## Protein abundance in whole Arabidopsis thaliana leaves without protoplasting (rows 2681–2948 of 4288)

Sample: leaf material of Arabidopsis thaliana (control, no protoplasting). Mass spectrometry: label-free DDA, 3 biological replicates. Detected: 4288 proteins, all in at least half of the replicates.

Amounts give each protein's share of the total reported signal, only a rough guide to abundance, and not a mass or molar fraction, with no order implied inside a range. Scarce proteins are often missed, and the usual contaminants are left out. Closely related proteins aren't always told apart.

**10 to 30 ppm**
Gene	Name
ABC1K8	Protein ACTIVITY OF BC1 COMPLEX KINASE 8, chloroplastic
ACT11	Actin-11
ACX2	Acyl-coenzyme A oxidase 2, peroxisomal
ADH1	Alcohol dehydrogenase class-P
AIR9	187-kDa microtubule-associated protein AIR9
ALY3	THO complex subunit 4C
ALY4	THO complex subunit 4D
AMPD	AMP deaminase
AOC2	Allene oxide cyclase 2, chloroplastic
AP17	AP-2 complex subunit sigma
AP1M2	AP-1 complex subunit mu-2
APR1	5'-adenylylsulfate reductase 1, chloroplastic
APY1	Apyrase 1
ARID3	AT-rich interactive domain-containing protein 3
ARID5	AT-rich interactive domain-containing protein 5
At1g05720	selenoprotein family protein
At1g10640	Pectin lyase-like superfamily protein
At1g15200	protein-protein interaction regulator family protein
At1g16210	unknown protein
At1g20970	FUNCTIONS IN: molecular_function unknown
At1g28350	Tyrosine--tRNA ligase 2, cytoplasmic
At1g30720	Berberine bridge enzyme-like 10
At1g43690	ubiquitin interaction motif-containing protein
At1g54500	Rubredoxin-like superfamily protein
At1g59600	ZCW7
At1g64650	Major facilitator superfamily protein
At1g65010	Putative WEB family protein At1g65010, chloroplastic
At1g65220	ARM repeat superfamily protein
At1g69510	cAMP-regulated phosphoprotein 19-related protein
At1g73230	Nascent polypeptide-associated complex subunit beta
At1g77670	Pyridoxal phosphate (PLP)-dependent transferases superfamily protein
At2g01410	NHL domain-containing protein
At2g17340	Damage-control phosphatase At2g17340
At2g18110	Elongation factor 1-delta 2
At2g20330	Transducin/WD40 repeat-like superfamily protein
At2g21590	Probable glucose-1-phosphate adenylyltransferase large subunit, chloroplastic
At2g25950	Protein of unknown function (DUF1000)
At2g31060	elongation factor family protein
At2g39750	Probable methyltransferase PMT11
At2g42710	Ribosomal protein L1p/L10e family
At2g44050	6,7-dimethyl-8-ribityllumazine synthase, chloroplastic
At2g47250	Probable pre-mRNA-splicing factor ATP-dependent RNA helicase DEAH3
At3g02740	Eukaryotic aspartyl protease family protein
At3g03980	NADPH-dependent aldehyde reductase-like protein, chloroplastic
At3g04710	ankyrin repeat family protein
At3g07660	Kinase-related protein of unknown function (DUF1296)
At3g09580	FAD/NAD(P)-binding oxidoreductase family protein
AT3G12670.1	CTP synthase family protein
At3g18940	clast3-related
At3g19340	Protein of unknown function (DUF3754)
At3g25545	unknown protein
At3g28040	Probably inactive leucine-rich repeat receptor-like protein kinase At3g28040
At3g45770	Enoyl-[acyl-carrier-protein] reductase, mitochondrial
At3g51140	Protein of unknown function (DUF3353)
At3g53390	Transducin/WD40 repeat-like superfamily protein
At4g01883	Polyketide cyclase / dehydrase and lipid transport protein
At4g12980	Cytochrome b561 and DOMON domain-containing protein At4g12980
At4g13350	NSP (nuclear shuttle protein)-interacting GTPase
At4g17560	Large ribosomal subunit protein bL19cz
At4g24130	Protein of unknown function, DUF538
At4g26860	Predicted pyridoxal phosphate-dependent enzyme, YBL036C type
At4g27450	Aluminium induced protein with YGL and LRDR motifs
At4g27740	Protein yippee-like At4g27740
At4g28100	Uncharacterized GPI-anchored protein At4g28100
At4g33760	Aspartate--tRNA ligase, chloroplastic/mitochondrial
At4g34215	Probable carbohydrate esterase At4g34215
At4g34730	Probable ribosome-binding factor A, chloroplastic
At4g35360	Pantothenate kinase
At4g36750	Probable NAD(P)H dehydrogenase (quinone) FQR1-like 2
At5g03660	Family of unknown function (DUF662)
At5g04710	Zn-dependent exopeptidases superfamily protein
At5g06830	CDK5RAP3 protein homolog
AT5G08580.1	Calcium-binding EF hand family protein
At5g12110	Elongation factor 1-beta 1
At5g12410	THUMP domain-containing protein
At5g13560	unknown protein
At5g15610	Proteasome component (PCI) domain protein
AT5G17070.1	
At5g17670	alpha/beta-Hydrolases superfamily protein
At5g18230	transcription regulator NOT2/NOT3/NOT5 family protein
At5g18420	unknown protein
At5g27390	Mog1/PsbP/DUF1795-like photosystem II reaction center PsbP family protein
At5g38840	SMAD/FHA domain-containing protein
AT5G40490.1	RNA-binding (RRM/RBD/RNP motifs) family protein
At5g42770	Maf-like protein
AT5G46020.1	
At5g48335	unknown protein
AT5G50530.1	CBS / octicosapeptide/Phox/Bemp1 (PB1) domains-containing protein
AT5G50580.2	SUMO-activating enzyme 1B
At5g53620	unknown protein
At5g55050	GDSL esterase/lipase At5g55050
At5g55530	Calcium-dependent lipid-binding (CaLB domain) family protein
At5g56590	Glucan endo-1,3-beta-glucosidase 13
At5g64460	Phosphoglycerate mutase-like protein 1
AT5G64670.1	Ribosomal protein L18e/L15 superfamily protein
At5g66530	Galactose mutarotase-like superfamily protein
ATJ2	Chaperone protein dnaJ 2
BAG7	BAG family molecular chaperone regulator 7
BAM1	Beta-amylase 1, chloroplastic
BCA5	Beta carbonic anhydrase 5, chloroplastic
BCAT5	Branched-chain-amino-acid aminotransferase 5, chloroplastic
BCB	Blue copper protein
BETAA-AD	Beta-adaptin-like protein A
BGLU16	Beta-glucosidase 16
BHP	Serine/threonine-protein kinase 12
CAD1	Probable cinnamyl alcohol dehydrogenase 1
CBC2	Serine/threonine-protein kinase 52
CBF5	H/ACA ribonucleoprotein complex subunit 4
CBP60B	Calmodulin-binding protein 60 B
CBSCBSPB3	CBS domain-containing protein CBSCBSPB3
CBSX1	CBS domain-containing protein CBSX1, chloroplastic
CESA1	Cellulose synthase A catalytic subunit 1 [UDP-forming]
CHI1	Chalcone--flavanone isomerase 1
CHI3	Probable chalcone--flavanone isomerase 3
CHLI2	Magnesium-chelatase subunit ChlI-2, chloroplastic
CIA1	Protein CIA1
CJD1	Protein CHLOROPLAST J-LIKE DOMAIN 1, chloroplastic
CLPD	Chaperone protein ClpD, chloroplastic
clpP1	Chloroplastic ATP-dependent Clp protease proteolytic subunit 1
COR15B	Protein COLD-REGULATED 15B, chloroplastic
CPN60B2	Chaperonin 60 subunit beta 2, chloroplastic
CPSF160	Cleavage and polyadenylation specificity factor subunit 1
CSD3	Superoxide dismutase [Cu-Zn] 3
CSN3	COP9 signalosome complex subunit 3
CTPA1	Carboxyl-terminal-processing peptidase 1, chloroplastic
CYP22	Peptidyl-prolyl cis-trans isomerase CYP22
CYP23	Peptidyl-prolyl cis-trans isomerase CYP23
CYP26-2	Peptidyl-prolyl cis-trans isomerase CYP26-2, chloroplastic
CYP71B28	Cytochrome P450 71B28
DAAT	D-amino-acid transaminase, chloroplastic
DABB1	Stress-response A/B barrel domain-containing protein DABB1
DCAF1	DDB1- and CUL4-associated factor homolog 1
DEX1	Protein DEFECTIVE IN EXINE FORMATION 1
DRT102	DNA damage-repair/toleration protein DRT102
DSK2B	Ubiquitin domain-containing protein DSK2b
EIF(ISO)4G2	Eukaryotic translation initiation factor isoform 4G-2
EPSIN1	Clathrin interactor EPSIN 1
EXO84B	Exocyst complex component EXO84B
EXPA9	Expansin-A9
FAD7	sn-2 acyl-lipid omega-3 desaturase (ferredoxin), chloroplastic
FBA4	Fructose-bisphosphate aldolase 4, cytosolic
FKBP18	Peptidyl-prolyl cis-trans isomerase FKBP18, chloroplastic
FLA15	Fasciclin-like arabinogalactan protein 15
FSD2	Superoxide dismutase [Fe] 2, chloroplastic
FTRC	Ferredoxin-thioredoxin reductase catalytic chain, chloroplastic
FTSH11	ATP-dependent zinc metalloprotease FTSH 11, chloroplastic/mitochondrial
FZL	Probable transmembrane GTPase FZO-like, chloroplastic
GATB	Glutamyl-tRNA(Gln) amidotransferase subunit B, chloroplastic/mitochondrial
GGH2	Gamma-glutamyl hydrolase 2
GGR	Heterodimeric geranylgeranyl pyrophosphate synthase small subunit, chloroplastic
GLX2-4	Probable hydroxyacylglutathione hydrolase 2, chloroplastic
GLY3	Persulfide dioxygenase ETHE1 homolog, mitochondrial
GPP1	(DL)-glycerol-3-phosphatase 1, mitochondrial
GRXC5	Glutaredoxin-C5, chloroplastic
HDT3	Histone deacetylase HDT3
HEXO1	Beta-hexosaminidase 1
HIPP07	Heavy metal-associated isoprenylated plant protein 7
HIPP14	Heavy metal-associated isoprenylated plant protein 14
HIPP26	Heavy metal-associated isoprenylated plant protein 26
HISN3	1-(5-phosphoribosyl)-5-[(5-phosphoribosylamino)methylideneamino] imidazole-4-carboxamide isomerase HISN3, chloroplastic
HMGCL	Hydroxymethylglutaryl-CoA lyase, mitochondrial
ILP1	Transcriptional repressor ILP1
ISE2	DExH-box ATP-dependent RNA helicase DExH15 chloroplastic
ISU1	Iron-sulfur cluster assembly protein 1
IVD	Isovaleryl-CoA dehydrogenase, mitochondrial
KING1	SNF1-related protein kinase regulatory subunit gamma-1
KNAT3	Homeobox protein knotted-1-like 3
LARP6B	La-related protein 6B
LIP5	Protein HOMOLOG OF MAMMALIAN LYST-INTERACTING PROTEIN 5
LSM3A	Sm-like protein LSM3A
LUT2	Lycopene epsilon cyclase, chloroplastic
Mge1	GrpE protein homolog 1, mitochondrial
MKK5	Mitogen-activated protein kinase kinase 5
MOCS2	Molybdopterin synthase catalytic subunit
MP3	Probable steroid-binding protein 3
MPK6	Mitogen-activated protein kinase 6
MRSA2	Peptide methionine sulfoxide reductase A2
MTK	Methylthioribose kinase
MTX1	Mitochondrial outer membrane import complex protein METAXIN
MVD2	Diphosphomevalonate decarboxylase MVD2, peroxisomal
ND1	NADH-ubiquinone oxidoreductase chain 1
NIFU5	NifU-like protein 5, mitochondrial
NTR1	Thioredoxin reductase 1, mitochondrial
OHP2	Light-harvesting complex-like protein OHP2, chloroplastic
OMT1	Flavone 3'-O-methyltransferase 1
OPR3	12-oxophytodienoate reductase 3
P4H7	Probable prolyl 4-hydroxylase 7
PAC	Protein PALE CRESS, chloroplastic
PAO	Pheophorbide a oxygenase, chloroplastic
PDF1	Protodermal factor 1
PECT1	Ethanolamine-phosphate cytidylyltransferase
PER19	Peroxidase 19
PER71	Peroxidase 71
PEX11D	Peroxisomal membrane protein 11D
PFD5	Prefoldin subunit 5
PFP-ALPHA1	Pyrophosphate--fructose 6-phosphate 1-phosphotransferase subunit alpha 1
PGDH3	D-3-phosphoglycerate dehydrogenase 3, chloroplastic
PH1	Pleckstrin homology domain-containing protein 1
PHB4	Prohibitin-4, mitochondrial
PHB6	Prohibitin-6, mitochondrial
PIP	Proline iminopeptidase
PLDGAMMA1	Phospholipase D gamma 1
PUMY	Pseudouridine-5'-phosphate glycosidase
PUR2	Phosphoribosylamine--glycine ligase, chloroplastic
PUX2	Plant UBX domain-containing protein 2
PUX4	Plant UBX domain-containing protein 4
PVA12	Vesicle-associated protein 1-2
PYR4	Dihydroorotase, mitochondrial
QUA3	Probable pectin methyltransferase QUA3
RAF1.1	Rubisco accumulation factor 1.1, chloroplastic
RAF24	RAF-like serine/threonine-protein kinase 24
RFC5	Replication factor C subunit 5
RH22	DEAD-box ATP-dependent RNA helicase 22
RIBA2	Monofunctional riboflavin biosynthesis protein RIBA 2, chloroplastic
RPI2	Probable ribose-5-phosphate isomerase 2
RPL13AD	Large ribosomal subunit protein uL13w
RPL21M	Large ribosomal subunit protein bL21m
RPL27AC	Large ribosomal subunit protein uL15x
RPN9B	26S proteasome non-ATPase regulatory subunit 13 homolog B
rpoB	DNA-directed RNA polymerase subunit beta
RPP8L4	Probable disease resistance RPP8-like protein 4
RPS15A	Small ribosomal subunit protein uS19u
RPS24B	Small ribosomal subunit protein eS24y
RSA1	Protein SHORT ROOT IN SALT MEDIUM 1
RZ1C	Glycine-rich RNA-binding protein RZ1C
SAR1A	Small COPII coat GTPase SAR1A
SBT3.5	Subtilisin-like protease SBT3.5
SCAMP4	Secretory carrier-associated membrane protein 4
SEC15B	Exocyst complex component SEC15B
SEC24B	Protein transport protein SEC24 B
SEC24C	Protein transport protein SEC24 C
SEC5A	Exocyst complex component SEC5A
SEC6	Exocyst complex component SEC6
SFGH	S-formylglutathione hydrolase
SGT1B	Protein SGT1 homolog B
SKL1	Probable inactive shikimate kinase like 1, chloroplastic
SMC1	Structural maintenance of chromosomes protein 1
SPK1	Guanine nucleotide exchange factor SPIKE 1
SSRP1	FACT complex subunit SSRP1
STL2P	SEC12-like protein 2
STR2	Thiosulfate/3-mercaptopyruvate sulfurtransferase 2
STT3B	Dolichyl-diphosphooligosaccharide--protein glycosyltransferase subunit STT3B
SYP121	Syntaxin-121
SYP132	Syntaxin-132
TAAC	Thylakoid ADP,ATP carrier protein, chloroplastic
TBL39	Protein trichome birefringence-like 39
TH1	Thiamine biosynthetic bifunctional enzyme TH1, chloroplastic
THY-1	Bifunctional dihydrofolate reductase-thymidylate synthase 1
TMK4	Receptor-like kinase TMK4
TMN11	Transmembrane 9 superfamily member 11
TMN7	Transmembrane 9 superfamily member 7
TOL2	TOM1-like protein 2
TOM7-1	Mitochondrial import receptor subunit TOM7-1
TOZ	Protein TORMOZ EMBRYO DEFECTIVE
TRM112A	Multifunctional methyltransferase subunit TRM112 homolog A
TRM9	tRNA (carboxymethyluridine(34)-5-O)-methyltransferase
TRX5	Thioredoxin H5
U1A	U1 small nuclear ribonucleoprotein A
UBC5	Ubiquitin-conjugating enzyme E2 5
UBP24	Ubiquitin carboxyl-terminal hydrolase 24
UCH2	Ubiquitin carboxyl-terminal hydrolase 2
UCRY	Cytochrome b-c1 complex subunit 10, mitochondrial
UGD1	UDP-glucose 6-dehydrogenase 1
UGE4	UDP-glucose 4-epimerase 4
VTE1	Tocopherol cyclase, chloroplastic
XRN3	5'-3' exoribonuclease 3
XTH16	Probable xyloglucan endotransglucosylase/hydrolase protein 16
ycf3	Photosystem I assembly protein Ycf3